Proteome of Pseudomonas putida KT2440 isoprenol strain with CRISPRi of PP_0813, PP_0814 and PP_0815 versus control [1-195 of 390]

Pseudomonas putida KT2440 engineered to make isoprenol carries a CRISPR interference array aimed at PP_0813, PP_0814 and PP_0815. These genes are part of the cyo operon encoding the cytochrome bo3 ubiquinol oxidase, a terminal enzyme of aerobic respiration. A nuclease-dead Cas9 guided by the RNAs blocks their transcription. Whole-cell proteins were compared with a control strain.

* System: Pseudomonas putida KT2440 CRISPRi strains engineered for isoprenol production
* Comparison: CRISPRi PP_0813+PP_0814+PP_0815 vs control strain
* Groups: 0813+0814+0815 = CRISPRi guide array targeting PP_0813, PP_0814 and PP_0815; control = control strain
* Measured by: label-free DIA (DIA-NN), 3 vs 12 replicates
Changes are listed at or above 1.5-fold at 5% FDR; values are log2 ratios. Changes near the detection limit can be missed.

Of 1892 proteins tested, 167 were higher and 223 lower in “0813+0814+0815” than in “control”.

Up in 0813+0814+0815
Gene name	Accession	Protein	Log2 ratio
PP_2006	Q88LC9	TULIP family P47-like protein	+4.3
pntAA	A0A140FVX4	proton-translocating NAD(P)(+) transhydrogenase	+3.6
PP_3622	Q88GU5	Isoquinoline 1-oxidoreductase, beta subunit	+3.4
yfcH	Q88PV5	Conserved protein with NAD(P)-binding Rossmann-fold domain	+3.3
dctD-II	Q88NY7	C4-dicarboxylate transport transcriptional regulatory protein	+3.2
phnW	Q88KT0	2-aminoethylphosphonate--pyruvate transaminase	+2.8
PP_2007	Q88LC8	p-47-related protein	+2.7
PP_2794	Q88J55	Oxidoreductase, short chain dehydrogenase/reductase family	+2.7
PP_3126	Q88I75	Polysaccharide exported protein	+2.7
PP_2792	Q88J57	DUF6285 domain-containing protein	+2.7
PP_2793	Q88J56	Acyl-CoA dehydrogenase family protein	+2.5
PP_0765	Q88PT3	Adhesin	+2.5
PP_2686	Q88JG3	Transglutaminase-like superfamily domain protein	+2.4
ycaC-I	Q88PY7	Hydrolase	+2.4
PP_2791	Q88J58	Aminoglycoside phosphotransferase	+2.2
PP_4959	Q88D68	Diguanylate cyclase	+2.2
PP_4363	Q88EU0	Sensor histidine kinase/response regulator	+2.1
phnX	Q88KT1	Phosphonoacetaldehyde hydrolase	+2.1
cioA	Q88E17	Ubiquinol oxidase subunit I, cyanide insensitive	+2.1
ydcS	Q88MT2	Polyamine ABC transporter, periplasmic polyamine-binding protein	+2.1
PP_0544	Q88QF0	Arginine/agmatine antiporter	+2.1
fpvA	Q88F81	Outer membrane ferripyoverdine receptor FpvA, TonB-dependent	+2.1
PP_2146	Q88KZ3	Helicase SNF2/RAD54 family	+2.1
PP_4652	Q88E16	Membrane protein	+2.0
PP_3629	Q88GT8	PhnB-like domain-containing protein	+2.0
pntB	Q88RH4	NAD(P) transhydrogenase subunit beta	+2.0
aacs	Q88IC8	Acetoacetyl-coenzyme A synthetase	+2.0
PP_4261	Q88F38	Cation-transporting P-type ATPase	+1.9
PP_2380	Q88KB0	Transporter	+1.9
PP_3775	Q88GE9	Sarcosine oxidase	+1.8
ppgL	Q88LB4	L-alpha-hydroxyglutaric acid gamma-lactonase	+1.8
PP_3950	Q88FX6	Methyl-accepting chemotaxis transducer	+1.8
PP_0858	Q88PJ2	Methionine/glutamine aminotransferase	+1.8
PP_3651	Q88GR7	histidine kinase	+1.8
PP_4521	Q88EE4	Aerotaxis receptor	+1.8
braF	Q88DG1	High-affinity branched-chain amino acid transport ATP-binding protein BraF	+1.8
PP_3212	Q88HZ0	Rieske 2Fe-2S family protein	+1.7
PP_4554	Q88EB2	Activator of Hsp90 ATPase homologue 1-like C-terminal domain-containing protein	+1.7
PP_4259	Q88F40	Iron-sulfur cluster-binding protein	+1.7
PP_3106	Q88I93	Gp5/Type VI secretion system Vgr protein OB-fold domain-containing protein	+1.7
PP_0705	Q88PZ3	DNA-3-methyladenine glycosylase II	+1.7
PP_2345	Q88KE5	PepSY domain-containing protein	+1.7
PP_4689	Q88DX9	Heme/hemin ABC transporter, periplasmic heme/hemin-binding protein	+1.7
PP_3441	Q88HB9	BioF2-like acetyltransferase domain-containing protein	+1.7
ansB	Q88K39	Glutaminase-asparaginase	+1.6
PP_1510	Q88MR0	Carboxyvinyl-carboxyphosphonate phosphorylmutase	+1.6
PP_2628	Q88JM1	Uncharacterized ABC transporter ATP-binding protein HI_1051	+1.6
PP_0657	Q88Q41	Amino acid ABC transporter, periplasmic amino acid-binding protein	+1.6
PP_3108	Q88I91	Rhs-related protein	+1.5
mqo3	Q88IS4	Probable malate:quinone oxidoreductase 3	+1.5
PP_0619	Q88Q76	Branched-chain amino acid ABC transporter, periplasmic amino acid-binding protein	+1.5
urtB	Q88DI3	Urea ABC transporter	+1.5
ccoO-I	Q88F48	Cytochrome c oxidase subunit, cbb3-type	+1.5
cumA	Q88P19	Multicopper oxidase	+1.5
ccoP-II	Q88F41	Cbb3-type cytochrome c oxidase subunit	+1.5
ypfJ	Q88E11	Zinc metalloprotease	+1.5
PP_3699	Q88GM2	Uncharacterized protein	+1.5
livF-II	Q88DG2	High-affinity branched-chain amino acid transport ATP-binding protein	+1.4
PP_3558	Q88H07	Amino acid transporter, periplasmic amino acid-binding protein	+1.4
PP_0766	Q88PT2	DUF1329 domain-containing protein	+1.4
yejF	Q88FE7	Microcin C transporter-ATP binding subunit	+1.4
yfhM	Q88QC4	Alpha-2-macroglobulin	+1.4
prpD	Q88KF2	2-methylcitrate dehydratase	+1.4
fusB	Q88FI4	Elongation factor G 2	+1.4
PP_3134	Q88I67	Transferase	+1.4
gcvP2	Q88CI9	Glycine dehydrogenase (decarboxylating) 2	+1.4
PP_3431	Q88HC9	D-lactate dehydratase	+1.4
PP_1842	Q88LT5	Glutamine amidotransferase, class I	+1.3
PP_3627	Q88GU0	Uncharacterized protein	+1.3
PP_3563	Q88H02	SCP domain-containing protein	+1.3
aspA	Q88C45	Aspartate ammonia-lyase	+1.3
PP_0091	Q88RN8	Lipoprotein	+1.3
mqo2	Q88NF9	Probable malate:quinone oxidoreductase 2	+1.3
PP_5392	Q88BZ1	Beta-propeller fold lactonase family protein	+1.3
PP_0913	Q88PD7	Imelysin-like domain-containing protein	+1.2
fadE	Q88LN6	Acyl-coenzyme A dehydrogenase	+1.2
PP_1104	Q88NV0	AotO-related protein	+1.2
glnD	Q88MI2	Bifunctional uridylyltransferase/uridylyl-removing enzyme	+1.2
PP_3761	Q88GG3	histidine kinase	+1.2
PP_1146	Q88NQ9	Lipoprotein	+1.2
PP_1274	Q88ND8	Oxidoreductase, short-chain dehydrogenase/reductase family	+1.2
PP_0215	Q88RB8	Response regulator	+1.2
pstS	Q88JJ3	Phosphate-binding protein PstS	+1.1
ygaU	Q88R76	Regulator of murein cross-linking	+1.1
PP_1389	Q88N27	Oxaloacetate decarboxylase	+1.1
PP_1686	Q88M88	Glutathione peroxidase	+1.1
PP_3547	Q88H18	NAD(P)-binding oxidoreductase with NAD(P)-binding Rossmann-fold domain	+1.1
fumC	Q88M20	Fumarate hydratase class II	+1.1
PP_1959	Q88LH3	Uncharacterized protein	+1.1

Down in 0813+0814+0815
Gene name	Accession	Protein	Log2 ratio
pedE	Q88JH5	Quinoprotein alcohol dehydrogenase PedE	-7.5
aldB-II	Q88JG9	Aldehyde dehydrogenase	-6.2
cyoA	Q88PN7	Ubiquinol oxidase subunit 2	-4.9
cyoB	Q88PN6	Cytochrome bo(3) ubiquinol oxidase subunit 1	-4.5
gcvP1	Q88P65	Glycine dehydrogenase (decarboxylating) 1	-4.4
PP_4911	Q88DB6	ABC-type transport auxiliary lipoprotein component domain-containing protein	-3.9
mexT	Q88J23	Transcriptional regulator MexT	-3.3
lipA	Q88DM5	Lipoyl synthase	-3.2
xenB	Q88PD0	Xenobiotic reductase B	-3.2
pqqB	Q88QV5	Coenzyme PQQ synthesis protein B	-3.0
nicB	Q88FX8	Nicotinate dehydrogenase subunit B	-2.9
emrA	Q88H16	Multidrug efflux transport system-membrane fusion protein	-2.9
rfbC	Q88LZ4	dTDP-4-dehydrorhamnose 3,5-epimerase	-2.8
PP_4377	Q88ES6	Flagellin FlaG	-2.8
capB	Q88NV5	Cold shock protein CapB	-2.7
PP_0375	Q88QV9	Prolyl oligopeptidase family protein	-2.6
dadA2	Q88CB1	D-amino acid dehydrogenase 2	-2.5
pqqC	Q88QV6	Pyrroloquinoline-quinone synthase	-2.4
holB	Q88LG7	DNA polymerase III subunit delta'	-2.4
aceA	Q88FI0	Isocitrate lyase	-2.3
deaD	Q88LR1	ATP-dependent RNA helicase DeaD	-2.2
pqqE	Q88QV8	PqqA peptide cyclase	-2.2
ibpA	Q88LF1	Small heat shock protein IbpA	-2.2
ydiJ	Q88EH0	D-2-hydroxyglutarate dehydrogenase	-2.2
valS	Q88P76	Valine--tRNA ligase	-2.2
PP_2052	Q88L83	Bifunctional enzyme: sugar-phosphatase/mannitol-1-phosphate 5-dehydrogenase	-2.0
PP_3491	Q88H70	3-hydroxyisobutyryl-CoA hydrolase	-2.0
prpC	Q88KF5	Citrate synthase	-2.0
mmsA-I	Q88Q97	methylmalonate-semialdehyde dehydrogenase (CoA acylating)	-1.8
PP_3087	Q88IB2	UvrABC system protein A	-1.8
PP_1272	Q88NE0	Multidrug efflux MFS membrane fusion protein	-1.8
kguE	Q88HH8	Epimerase	-1.8
nrdB	Q88NN0	Ribonucleoside-diphosphate reductase subunit beta	-1.7
oprB-I	Q88P34	Carbohydrate-selective porin	-1.6
PP_1795	Q88LY1	Uncharacterized protein	-1.6
hisP	Q88EI0	Histidine lysine / arginine / ornithine ABC transporter-ATP binding subunit	-1.6
PP_2059	Q88L76	UPF0337 protein PP_2059	-1.5
PP_2182	Q88KV7	ProQ/FinO domain-containing protein	-1.5
ybiT	Q88IR3	ATP-binding component of a transport system	-1.5
phoP	Q88NM1	Two component system DNA-binding transcriptional dual regulator	-1.5
ppiC-II	Q88IC0	Peptidyl-prolyl cis-trans isomerase C (Rotamase C)	-1.5
PP_5658	A0A140FWK7	Uncharacterized protein	-1.5
gtsC	Q88P36	Mannose/glucose ABC transporter, permease protein	-1.5
PP_4856	Q88DG9	Bacterioferritin	-1.4
yehX	Q88PI2	Quaternary amine transport ATP-binding protein	-1.4
gtsD	Q88P35	Mannose/glucose ABC transporter-ATP binding subunit	-1.4
cobI	Q88DJ8	Precorrin-2 C(20)-methyltransferase	-1.3
sucC	Q88FB2	Succinate--CoA ligase [ADP-forming] subunit beta	-1.3
yhgF	Q88R88	Transcriptional accessory protein	-1.3
gnuK	Q88HE4	Gluconokinase	-1.3
dut	Q88C95	Deoxyuridine 5'-triphosphate nucleotidohydrolase	-1.3
sucD	Q88FB3	Succinate--CoA ligase	-1.2
rplX	Q88QM4	Large ribosomal subunit protein uL24	-1.2
opdP	Q88PG7	Glycine-glutamate dipeptide porin	-1.2
kguK	Q88HH9	2-ketogluconokinase	-1.2
PP_0333	Q88R01	Putative ATP-dependent zinc protease domain-containing protein	-1.2
pabA	Q88QR8	Aminodeoxychorismate synthase / para-aminobenzoate synthase multi-enzyme complex	-1.2
rplY	Q88PX7	Large ribosomal subunit protein bL25	-1.1
PP_0693	Q88Q05	Chromosome partitioning protein ParA	-1.1
rimP	Q88DV5	Ribosome maturation factor RimP	-1.1
rplW	Q88QN3	Large ribosomal subunit protein uL23	-1.1
rpmH	P0A161	Large ribosomal subunit protein bL34	-1.1
rpsD	Q88QL2	Small ribosomal subunit protein uS4	-1.1
ptxS	Q88HH7	HTH-type transcriptional regulator PtxS	-1.1
ycfJ	Q88PL3	Regulator of flagellation	-1.1
iscS	Q88PK8	Cysteine desulfurase IscS	-1.1
PP_0596	Q88Q98	Omega-amino acid--pyruvate aminotransferase	-1.1
rpmF	Q88LL9	Large ribosomal subunit protein bL32	-1.1
PP_4682	Q88DY6	Uncharacterized protein	-1.1
rplD	Q88QN4	Large ribosomal subunit protein uL4	-1.1
thiI	Q88CY4	tRNA sulfurtransferase	-1.1
uup	Q88L06	ATP-binding protein Uup	-1.1
gcvH2	Q88CI8	Glycine cleavage system H protein 2	-1.0
PP_0129	Q88RK0	diguanylate cyclase	-1.0
rplF	Q88QM0	Large ribosomal subunit protein uL6	-1.0
rbsB	Q88K38	Ribose ABC transporter, periplasmic ribose-binding subunit	-1.0
rpsI	Q88N96	Small ribosomal subunit protein uS9	-1.0
dxr	Q88MH4	1-deoxy-D-xylulose 5-phosphate reductoisomerase	-1.0
gltR-II	Q88P41	DNA-binding response regulator	-1.0
ptxD	Q88HI1	Phosphonate dehydrogenase	-1.0
rplV	Q88QN0	Large ribosomal subunit protein uL22	-1.0
PP_2257	Q88KN3	Aerotaxis receptor	-1.0
rplS	Q88MV3	Large ribosomal subunit protein bL19	-1.0
PP_2907	Q88IU2	DNA-binding response regulator	-1.0
rplR	Q88QL9	Large ribosomal subunit protein uL18	-1.0
rpsH	Q88QM1	Small ribosomal subunit protein uS8	-1.0
rplK	Q88QP5	Large ribosomal subunit protein uL11	-1.0
typA	Q88CY5	Large ribosomal subunit assembly factor BipA	-1.0
rpsC	Q88QM9	Small ribosomal subunit protein uS3	-1.0

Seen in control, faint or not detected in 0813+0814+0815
Gene	Accession	Protein name	Replicates detected
PP_5700	A0A140FWQ2	Ribosomal subunit interface protein	12/12
PP_2663	Q88JI6	GfdT protein	12/12
PP_2662	Q88JI7	Porin domain-containing protein	11/12
PP_2668	Q88JI1	ABC efflux transporter, ATP-binding protein	12/12
agmR	Q88JI4	Glycerol metabolism activator	11/12
PP_1794	Q88LY2	DUF4214 domain-containing protein	11/12
mscMB	Q88ED2	Mechanosensitive channel of miniconductance	12/12
PP_2666	Q88JI3	Rhodanese domain-containing protein	12/12
czcR-I	Q88RV0	Two component heavy metal response regulator	10/12
PP_5710	A0A140FWR3	Lipoprotein	12/12
PP_2678	Q88JH1	Hydrolase	10/12
sspB	Q88N91	ClpXP protease specificity-enhancing factor	10/12
PP_2664	Q88JI5	histidine kinase	10/12
PP_1418	Q88N00	Tricarboxylate transport protein TctC	12/12
PP_2677	Q88JH2	Quinoprotein dehydrogenase-associated SoxYZ-like carrier	11/12
PP_1245	Q88NG4	SH3b domain-containing protein	11/12
trhO	Q88M17	tRNA uridine(34) hydroxylase	12/12

CyoA and CyoB fall steeply, as expected for silencing of the bo3 oxidase. The cyanide-insensitive oxidase CioA and the transhydrogenase PntAA/PntB rise. PedE, AldB-II and PQQ synthesis proteins drop, and ribosomal proteins such as uL6 and uS15 are lower, which may reflect slower growth and not a direct effect of the guides.